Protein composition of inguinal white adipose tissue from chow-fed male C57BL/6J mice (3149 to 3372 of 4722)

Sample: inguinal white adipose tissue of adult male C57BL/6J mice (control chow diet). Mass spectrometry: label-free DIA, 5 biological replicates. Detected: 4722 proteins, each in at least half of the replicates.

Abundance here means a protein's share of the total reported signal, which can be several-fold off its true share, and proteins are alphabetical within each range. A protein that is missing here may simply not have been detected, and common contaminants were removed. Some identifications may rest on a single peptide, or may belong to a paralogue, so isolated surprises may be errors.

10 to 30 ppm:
Abat
Abca1
Abcb10
Abhd6
Acbd6
Acot13
Adcy6
Adrm1
Akap13
Aldh1b1
Anapc1
Ap3m1
Apob
Apobr
Apoc1
Arhgap15
Arid1a
Arih1
Arl6ip6
Arrb2
Bccip
Bcl2
Bicd2
Bin2
Bnip3
Brcc3
Btk
Btla
Capza1
Card19
Ccdc22
Ccdc47
Ccr7
Cd99
Cfdp1
Chl1
Chmp1a
Cnpy2
Cog6
Cpsf7
Cyp4v2
Cyria
Czib
Dcaf5
Dgat2
Dhx29
Dock8
Dok3
Dtx3l
Dut
Emc7
Epm2aip1
Erlec1
Exoc3
Exoc6b
Fap
Fbxl20
Fbxo4
Fcrla
Fkbp8
Fmo2
Gas7
Gatd1
Gde1
Ggct
Ggcx
Gimap1
Gmeb2
Gnpat
Golga5
Gsk3b
Gstm4
Gtf2a1
Gys2
H2-DMa
Hdac10
Hdgfl3
Hexim1
Hmgn5
Hspb6
Htatip2
Iah1
Igfals
Ikbkg
Itgb3
Itpr1
Lhpp
Loxl1
Lpcat1
Lrrc8a
Lsm14a
Ltf
Lzic
Map7d1
Marco
Med20
Metap1
Mfap1a/Mfap1b
Mink1
Mob4
Mprip
Mrpl10
Mrpl39
Mrps23
Mtr
Myo5a
Myo9b
Naa50
Nadk2
Nck1
Ndufab1
Ndufaf1
Nemp1
Nif3l1
Nrp1
Nt5c3b
Nt5e
Opa3
Optn
Osbpl2
Oxr1
P01851, T-cell receptor beta-2 chain C region
Pacs1
Paf1
Pbxip1
Pcid2
Pdcl3
Pde6d
Pdgfra
Pdp1
Pecr
Pelo
Pip4p1
Plcb1
Plcg1
Plxdc2
Plxna1
Polr2a
Ppat
Ppp4r3a
Prkag2
Prnp
Prpf38a
Psmd10
Psme3
Ptpn12
Ptprg
Pxdn
Pxmp2
Pym1
Rabac1
Rabep1
Ralbp1
Rel
Rfk
Rhot2
Rnf114
Rps7
Ryr1
Sema4a
Sh3bp1
Sin3a
Skt
Slc27a4
Slc6a2
Slc7a5
Slmap
Smad4
Smchd1
Smoc1
Smpd3
Sms
Snx7
Spryd7
Stam
Stk26
Strn4
Stx18
Stx6
Sult1e1
Sun1
Supt6h
Syngr1
Synm
Tank
Tbc1d10b
Tbc1d4
Tbc1d5
Tenm4
Tgfbr3
Thbd
Timm23
Timm29
Tk2
Tkfc
Tlr3
Tlr9
Tm9sf1
Tmem126a
Tmem160
Tmem201
Tor1aip1
Tor1aip2
Trappc11
Trim32
Tspan8
Txlna
Ube2v2
Ubxn4
Uchl3
Ufd1
Use1
Usp15
Vbp1
Vps28
Wdr26
Xab2
Xrcc5
Xrn2
Yme1l1
Zbp1
Zc3h18
Znf207
Zranb2